# Ctsl (Procathepsin L), Mus musculus (entries 1 to 200 of 400)

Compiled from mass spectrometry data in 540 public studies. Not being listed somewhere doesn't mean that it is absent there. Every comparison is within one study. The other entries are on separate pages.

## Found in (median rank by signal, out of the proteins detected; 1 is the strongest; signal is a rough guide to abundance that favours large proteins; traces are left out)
- seminal vesicle fluid; no. 23 of 530 (2 studies, 20 to 26)
- tear fluid; no. 94 of 1300 (2 studies, 88 to 100)
- macrophages; no. 270 of 5500 (2 studies, 210 to 340)
- cerebrospinal fluid; no. 120 of 900 (8 studies, middle half 110 to 140)
- Renca cells; no. 120 of 920 (1 study)
- cortical thymic epithelial cells; no. 230 of 2900 (1 study)
- lung fibroblasts; no. 380 of 7100 (1 study)
- dorsal root ganglion; no. 400 of 7900 (3 studies, 320 to 1600)
- cultured microglia; no. 430 of 7000 (1 study)
- amniotic fluid; no. 120 of 530 (1 study)
- immortalized bone marrow-derived macrophages; no. 520 of 4400 (5 studies, 280 to 2400)
- liver sinusoidal endothelial cells; no. 640 of 6500 (1 study)
- saliva; no. 440 of 2700 (1 study)
- splenic red pulp macrophages; no. 700 of 6400 (1 study)
- thymus; no. 790 of 7900 (2 studies, 630 to 950)
- microglia; no. 670 of 5600 (10 studies, middle half 260 to 1000)
- 3T3-L1 adipocytes; no. 530 of 3000 (1 study)
- ascites; no. 380 of 1500 (2 studies, 320 to 430)
- J774A.1 cells; no. 770 of 5900 (1 study)
- urine; no. 250 of 610 (3 studies, 140 to 300)
- renal proximal tubule cells; no. 460 of 2000 (1 study)
- bone marrow-derived dendritic cells; no. 550 of 2900 (2 studies, 330 to 770)
- retinal progenitor cells; no. 730 of 4700 (1 study)
- podocytes; no. 930 of 7400 (1 study)
- pancreatic cancer cells; no. 920 of 7100 (1 study)
- bone marrow-derived dendritic cells (Mus musculus with Murine coronavirus); no. 550 of 2600 (1 study)
- seminal vesicle; no. 270 of 560 (1 study)
- C2C12 myoblasts; no. 470 of 1700 (1 study)
- hepatocytes; no. 830 of 5300 (4 studies, 610 to 2300)
- calvarial osteoblasts; no. 820 of 4800 (1 study)
- small cell lung cancer cells; no. 920 of 5700 (1 study)
- BV-2 cells; no. 960 of 6000 (5 studies, 470 to 2000)
- aortic arch; no. 510 of 1700 (1 study)
- granulosa cells; no. 720 of 3200 (1 study)
- astrocytes; no. 1100 of 6800 (2 studies, 670 to 1500)
- pericytes; no. 940 of 5000 (1 study)
- spinal cord stem cell cultures; no. 950 of 4900 (1 study)
- liver-recruited macrophages; no. 940 of 4600 (1 study)
- blood serum; no. 430 of 950 (2 studies, 390 to 470)
- alveolar macrophages; no. 880 of 4000 (1 study)
- pulmonary artery smooth muscle cells; no. 660 of 2200 (1 study)
- blood plasma; no. 470 of 1100 (5 studies, 240 to 540)
- bone marrow-derived macrophages; no. 880 of 3600 (13 studies, middle half 540 to 1500)
- kidney medullary cells; no. 960 of 4200 (1 study)
- gonadal white adipocytes; no. 1300 of 7600 (1 study)
- reprogrammed hepatocytes; no. 930 of 3800 (1 study)
- C2C12 myotubes; no. 1200 of 5300 (2 studies, 740 to 1600)
- lymph node fibroblastic reticular cells; no. 840 of 2800 (1 study)
- glomerulus; no. 1400 of 7400 (2 studies, 1100 to 1700)
- kidney cortex; no. 670 of 1700 (1 study)
- iKras PDAC cells; no. 1200 of 5100 (1 study)
- IMG microglial cells; no. 1500 of 7700 (2 studies, 850 to 2100)
- epididymal white adipose tissue; no. 1200 of 4800 (5 studies, 1100 to 2100)
- CT26 cells; no. 800 of 2100 (1 study)
- Hoxb8-derived macrophages; no. 1300 of 5100 (2 studies, 1000 to 1500)
- mIMCD3 cells; no. 1300 of 5400 (1 study)
- intestine; no. 1600 of 7600 (3 studies, 1500 to 5600)
- primary hepatocytes; no. 1300 of 4900 (2 studies, 650 to 1900)
- NIH-3T3 cells; no. 1200 of 4300 (9 studies, middle half 710 to 1400)
- embryo; no. 1400 of 5700 (1 study)
- skin fibroblasts; no. 1300 of 5400 (1 study)
- bone marrow-derived macrophages (Mus musculus with Mycobacterium avium); no. 850 of 2100 (1 study)
- lung tumor; no. 1400 of 5500 (1 study)
- kidney (Mus musculus with Mouse kidney parvovirus); no. 860 of 2100 (1 study)
- Y1 cells; no. 1100 of 3400 (1 study)
- neural stem cells; no. 990 of 2700 (2 studies, 900 to 1100)
- embryonic fibroblasts; no. 1400 of 5300 (24 studies, middle half 1000 to 2000)
- C2C12 cells; no. 1500 of 6100 (2 studies, 710 to 2200)
- GT1-7 cells; no. 1200 of 3700 (1 study)
- KP-1 cells; no. 1100 of 3600 (1 study)
- fibroblasts; no. 1500 of 6400 (2 studies, 1500 to 1600)
- ML-1 cells; no. 1600 of 7000 (1 study)
- brain endothelial cells; no. 1400 of 4900 (4 studies, 560 to 2600)
- pancreatic islets; no. 1500 of 5700 (6 studies, 730 to 2900)
- muscle satellite cells; no. 1000 of 2700 (1 study)
- visceral adipose tissue; no. 1900 of 8700 (1 study)
- LLC cells; no. 1500 of 5500 (1 study)
- frontal cortex; no. 1300 of 4200 (1 study)
- KPK cells; no. 1300 of 3700 (1 study)
- testis; no. 1600 of 5500 (8 studies, middle half 1300 to 1800)
- NCU10K cells; no. 1300 of 3600 (1 study)
- nucleus accumbens; no. 1600 of 5400 (1 study)
- kidney abscess (Mus musculus with Staphylococcus aureus); no. 1000 of 2100 (1 study)
- pancreas; no. 1900 of 7000 (3 studies, 120 to 2000)
- B16 cells; no. 1700 of 5600 (1 study)
- CGR8 cells; no. 1800 of 6000 (1 study)
- tibialis anterior muscle; no. 1000 of 1900 (2 studies, 730 to 1300)
- paw skin; no. 2000 of 6900 (2 studies, 1700 to 2300)
- 8-cell embryo; no. 1500 of 3900 (2 studies, 1300 to 1700)
- Hepa 1-6 cells; no. 1900 of 6100 (2 studies, 1400 to 2400)
- cortico-hippocampal neurons; no. 1500 of 3800 (1 study)
- kidney; no. 1800 of 5200 (21 studies, middle half 1300 to 2700)
- quadriceps muscle; no. 1600 of 4200 (2 studies, 940 to 2300)
- skin; no. 1300 of 2600 (4 studies, 950 to 1700)
- E0771 cells; no. 2000 of 6000 (1 study)
- AML12 cells; no. 2000 of 5800 (2 studies, 1400 to 2600)
- MPC3 cells; no. 1300 of 2500 (1 study)
- rectus femoris muscle; no. 1300 of 2700 (1 study)
- LM3 cells; no. 2000 of 5800 (1 study)
- cerebellum; no. 2000 of 6000 (5 studies, 1400 to 3700)
- abscess interface (Mus musculus with Staphylococcus aureus); no. 1200 of 2200 (1 study)
- subcutaneous adipose tissue; no. 2400 of 8700 (1 study)
- monocytic MDSCs; no. 1100 of 1900 (1 study)
- Pfa1 embryonic fibroblasts; no. 1400 of 2800 (1 study)
- back skin dermis; no. 1200 of 1900 (1 study)
- lung adenocarcinoma cells; no. 2000 of 5500 (1 study)
- liver; no. 2000 of 5100 (74 studies, middle half 1500 to 2400)
- bronchoalveolar lavage fluid; no. 1200 of 1900 (2 studies, 660 to 1700)
- pluripotent stem cells; no. 2300 of 7000 (1 study)
- EpH4 cells; no. 1200 of 1800 (1 study)
- RAW264.7 cells; no. 2000 of 5100 (4 studies, 100 to 2600)
- ear dermis; no. 1300 of 2000 (1 study)
- primary myoblasts; no. 2000 of 5000 (2 studies, 740 to 3400)
- synovial fluid; no. 1300 of 2000 (1 study)
- RAW264.7 cells (Mus musculus with Streptococcus suis); no. 1600 of 2800 (1 study)
- hippocampal CA pyramidal cell layer; no. 1800 of 3800 (1 study)
- muscle; no. 1800 of 3500 (1 study)
- immortalized macrophages; no. 1800 of 3400 (2 studies, 860 to 2600)
- motor cortex; no. 1400 of 2100 (1 study)
- mammary tumor cells; no. 1600 of 2700 (1 study)
- circle of Willis; no. 1900 of 4000 (1 study)
- forebrain; no. 2700 of 7600 (1 study)
- blastocyst; no. 2000 of 4400 (3 studies, 1100 to 2100)
- diaphragm; no. 2400 of 6100 (1 study)
- ovary; no. 2600 of 6900 (2 studies, 2200 to 2900)
- muscle stem cells; no. 2400 of 5900 (2 studies, 2300 to 2500)
- cortical GFP-negative cells; no. 2000 of 3900 (2 studies, 1200 to 2700)
- cancer-associated fibroblasts; no. 2400 of 5500 (1 study)
- cortical cultures; no. 2100 of 4200 (1 study)
- BMA3.1A7 cells; no. 2400 of 5500 (1 study)
- cardiac outflow tract; no. 2600 of 6200 (1 study)
- colon epithelial cells; no. 2500 of 5800 (4 studies, 730 to 2900)
- hepatoma cells; no. 3100 of 8600 (1 study)
- morula; no. 2200 of 4300 (2 studies, 2100 to 2200)
- lens; no. 1900 of 3200 (1 study)
- stomach; no. 2900 of 7700 (3 studies, 2100 to 3100)
- gonadal adipose tissue; no. 2700 of 6400 (1 study)
- MEF cells; no. 2400 of 5100 (1 study)
- N9 microglia; no. 2700 of 6300 (1 study)
- cerebral cortex; no. 2800 of 6700 (8 studies, middle half 2200 to 3800)
- spinal cord macrophages; no. 3200 of 8400 (1 study)
- pancreatic epithelial cells; no. 2500 of 5400 (1 study)
- spleen T cells; no. 2000 of 3300 (1 study)
- cortex; no. 2300 of 4200 (3 studies, 1500 to 2600)
- osteoclasts; no. 2100 of 3400 (1 study)
- soleus muscle; no. 2400 of 4500 (4 studies, 1500 to 3000)
- colon; no. 3200 of 8200 (4 studies, 2000 to 5700)
- cortical cultures (Mus musculus with Human alphaherpesvirus 1); no. 2300 of 4100 (1 study)
- embryo head; no. 3100 of 7400 (1 study)
- cecum; no. 2300 of 4200 (1 study)
- sperm; no. 2400 of 4600 (2 studies, 2300 to 2600)
- MIN6 cells; no. 2700 of 5600 (2 studies, 1300 to 4200)
- right ventricle; no. 2500 of 4900 (1 study)
- pancreatic cancer organoids; no. 2600 of 5100 (1 study)
- embryonic stem cells; no. 2600 of 4900 (19 studies, middle half 1800 to 2800)
- blood basophils; no. 2200 of 3700 (1 study)
- thoracic aorta; no. 3300 of 7900 (1 study)
- gastrocnemius muscle; no. 2400 of 4100 (3 studies, 790 to 2600)
- skeletal muscle; no. 2300 of 3800 (8 studies, middle half 2000 to 2500)
- peritoneal macrophages; no. 3100 of 6800 (1 study)
- subcutaneous white adipose tissue; no. 2900 of 6100 (3 studies, 2200 to 3000)
- hypothalamus; no. 3100 of 7100 (3 studies, 2500 to 3300)
- retina; no. 3000 of 6100 (2 studies, 2700 to 3200)
- brain; no. 3000 of 6000 (19 studies, middle half 2000 to 4100)
- spinal cord; no. 2300 of 3500 (3 studies, 2200 to 4100)
- forepaw; no. 2300 of 3500 (1 study)
- cardiomyocytes; no. 3000 of 5800 (2 studies)
- head; no. 3000 of 5800 (1 study)
- striatum; no. 3000 of 5700 (3 studies, 2000 to 4000)
- hematopoietic progenitor cells; no. 3200 of 6600 (1 study)
- hippocampus; no. 2800 of 5100 (18 studies, middle half 2400 to 3000)
- back skin; no. 2400 of 3600 (1 study)
- prefrontal cortex; no. 3000 of 5700 (2 studies, 2600 to 3500)
- fetal liver HSPCs; no. 2500 of 3800 (1 study)
- heart left ventricle; no. 2700 of 4600 (2 studies, 2700 to 2800)
- spinal cord neural stem cells; no. 3000 of 5400 (1 study)
- corpus callosum; no. 3000 of 5100 (2 studies, 2100 to 4000)
- cortical neurons; no. 3400 of 6500 (4 studies, 2100 to 4400)
- kidney tubules; no. 3400 of 6600 (1 study)
- CLU177 cells; no. 2800 of 4100 (1 study)
- somites; no. 3800 of 7500 (1 study)
- heart; no. 3100 of 4800 (8 studies, middle half 2800 to 3500)
- anterior presomitic mesoderm; no. 3800 of 7500 (1 study)
- cultured hippocampal neurons; no. 3000 of 4400 (1 study)
- posterior presomitic mesoderm; no. 3800 of 7400 (1 study)
- tenocytes; no. 3500 of 6200 (1 study)
- gastruloids; no. 3200 of 5000 (1 study)
- lung; no. 3500 of 6000 (12 studies, middle half 2200 to 3800)
- sciatic nerve; no. 3600 of 6400 (3 studies, 2700 to 3900)
- spleen; no. 4100 of 8200 (6 studies, 2300 to 5100)
- brown adipose tissue; no. 3500 of 6000 (4 studies, 3100 to 4100)
- intestinal epithelial cells; no. 3900 of 7300 (1 study)
- neuroblastoma tumor; no. 4200 of 8200 (2 studies, 2000 to 6400)
- left ventricle; no. 3300 of 4900 (3 studies, 2500 to 3600)
- embryonic cerebral cortex; no. 3700 of 6200 (2 studies, 3100 to 4300)
- thalamus; no. 4400 of 8800 (1 study)
- jejunum; no. 4100 of 7600 (2 studies, 2700 to 5600)
- left atrium; no. 3500 of 5500 (1 study)
- small intestine; no. 4000 of 6900 (1 study)
- CD8+ T cells; no. 4100 of 7100 (5 studies, 1700 to 5100)